Title: Homo sapiens AADAC, Arylacetamide deacetylase

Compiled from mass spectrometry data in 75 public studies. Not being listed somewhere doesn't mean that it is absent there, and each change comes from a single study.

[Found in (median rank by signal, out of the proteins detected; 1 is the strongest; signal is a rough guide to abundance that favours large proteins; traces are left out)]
  hepatocyte spheroids	no. 250 of 3200 (3 studies, 230 to 550)
  liver spheroids	no. 290 of 3700 (2 studies, 240 to 340)
  hepatocytes	no. 360 of 3500 (7 studies, 230 to 630)
  liver	no. 410 of 4700 (21 studies, middle half 360 to 530)
  primary hepatocytes	no. 490 of 4900 (3 studies, 370 to 530)
  granulosa cells	no. 460 of 4000 (4 studies, 200 to 640)
  jejunal mucosa	no. 770 of 6400 (1 study)
  Huh-7 Lunet cells	no. 550 of 2700 (1 study)
  jejunal enterocytes	no. 930 of 6200 (1 study)
  adrenal medulla	no. 660 of 2400 (1 study)
  cultured adipocytes	no. 1100 of 6000 (1 study)
  bile duct	no. 1200 of 4600 (1 study)
  small intestine epithelium	no. 510 of 890 (1 study)
  liver microtissues	no. 620 of 1300 (1 study)
  duodenum	no. 690 of 1500 (1 study)
  Huh7 cells (Homo sapiens with MERS coronavirus)	no. 1500 of 6900 (1 study)
  Huh1 cells	no. 1400 of 5900 (2 studies, 1300 to 1600)
  ileum	no. 1200 of 3500 (1 study)
  epidermis	no. 630 of 1000 (1 study)
  skin	no. 1500 of 5200 (3 studies, 680 to 2100)
  terminal ileum	no. 920 of 1500 (1 study)
  metastatic pancreatic ductal adenocarcinoma tumor	no. 2100 of 7000 (1 study)
  Huh7 cells	no. 2200 of 7400 (3 studies, 1900 to 2700)
  HepaRG cells	no. 1300 of 2400 (1 study)
  intestine	no. 1300 of 2200 (1 study)
  adrenal gland	no. 2200 of 6300 (3 studies, 1300 to 3100)
  Huh7 cells (Homo sapiens with SARS coronavirus)	no. 2400 of 6500 (1 study)
  stratum corneum	no. 1800 of 3500 (1 study)
  pancreatic duct-like organoids	no. 2000 of 4200 (1 study)
  Huh7 cells (Homo sapiens with Severe acute respiratory syndrome coronavirus 2)	no. 2800 of 7600 (1 study)
  exocrine pancreas	no. 2600 of 5800 (2 studies, 2000 to 3200)
  liver metastasis	no. 3200 of 7000 (1 study)
  pancreatic islets	no. 3000 of 5800 (2 studies, 1300 to 4700)
  exocrine pancreas parenchyma	no. 3300 of 5900 (1 study)
  pancreatic stroma	no. 3400 of 5300 (1 study)
  pancreas	no. 3600 of 5500 (2 studies, 2900 to 4300)
  293T cells	no. 4300 of 7600 (1 study)
  293T cells (Homo sapiens with Severe acute respiratory syndrome coronavirus 2)	no. 4500 of 7600 (1 study)
  valve interstitial cells	no. 5100 of 7600 (1 study)

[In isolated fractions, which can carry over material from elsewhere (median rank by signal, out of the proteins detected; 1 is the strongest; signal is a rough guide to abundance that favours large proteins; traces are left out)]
  liver, microsomes	no. 140 of 3800 (1 study)
  liver, low-speed pellet	no. 310 of 3600 (1 study)
  liver, RIPA-soluble fraction	no. 460 of 2200 (1 study)

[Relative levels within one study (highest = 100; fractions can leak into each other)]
  hepatocytes 100, Kupffer cells 5, hepatic stellate cells 1, liver sinusoidal endothelial cells 1

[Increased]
  adipocytes differentiated in culture from stromal vascular fraction cells of human subcutaneous adipose tissue; rosiglitazone vs solvent control: 4.1× (n=7)
  3D spheroids of primary human hepatocytes; elafibranor (5x Cmax, 7 days) vs DMSO vehicle: 2.1× (n=5)
  induced hepatocytes differentiated from human iPSCs in culture vs human induced pluripotent stem cells; induced hepatocytes vs iPSCs, both control: quantified only in iHep control (n=5)
  human Ff-I01 iPSCs differentiated into hepatocyte-like cells in 2D culture; day 17 of differentiation vs day 0 iPSCs: 8.8× (n=2)
  human Ff-I01 iPSCs differentiated into hepatocyte-like cells in 2D culture; day 21 of differentiation vs day 0 iPSCs: 37× (n=3)
  human jejunal enteroids derived from adult stem cells; basal-out suspension culture vs Matrigel culture, both in differentiation medium for 6 days: 24× (n=4)
  human jejunal enteroids derived from adult stem cells; apical-out suspension culture vs Matrigel culture, both in differentiation medium for 6 days: 66× (n=4)
  human KGN granulosa tumor cells; 50 µM forskolin (24 h) vs ethanol solvent control: 4.9× (n=3)
  fresh-frozen tumour tissue from patients with liver or bile duct cancers; hepatocellular carcinoma vs intrahepatic cholangiocarcinoma on normal liver: 22× (n=6)

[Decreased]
  adrenal gland tissue from children; adrenocortical tumour vs normal adrenal tissue: 2.4× (n=32)
  human Hep3B hepatoma cells with endogenous PNPLA3 (HiBiT-tagged); PNPLA3-I148M vs wild-type PNPLA3, both treated with oleic acid for 16 h: 1.7× (n=8)
  ileal biopsies from patients with Crohn's disease; ulcer edge vs paired non-involved tissue: 2.1× (n=8)
  liver tissue from patients with hepatocellular carcinoma; hepatocellular carcinoma tumor vs adjacent non-tumor tissue: 2.3× (n=124)
  formalin-fixed paraffin-embedded liver tissue from patients with hepatocellular carcinoma; lymphocyte-rich hepatocellular carcinoma vs adjacent normal tissue: 2.2× (n=13)
  RIPA-soluble protein fraction of human liver tissue; severe alcohol-related hepatitis vs healthy liver: 1.9× (n=11)
  RIPA-soluble protein fraction of human liver tissue; severe alcohol-related hepatitis vs alcohol-related cirrhosis: 1.7× (n=12)

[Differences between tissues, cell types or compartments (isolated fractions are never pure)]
  Homo sapiens; hepatic stellate cells vs hepatocytes: 420× lower (n=3)
  Homo sapiens; Huh-7 Lunet hepatoma cells vs HEK293 cells: quantified only in Huh-7 Lunet (n=4)
  Homo sapiens; liver sinusoidal endothelial cells vs hepatocytes: 1300× lower (n=3)
  Homo sapiens; whole adipose tissue vs stromal vascular fraction: 2.6× lower (n=7)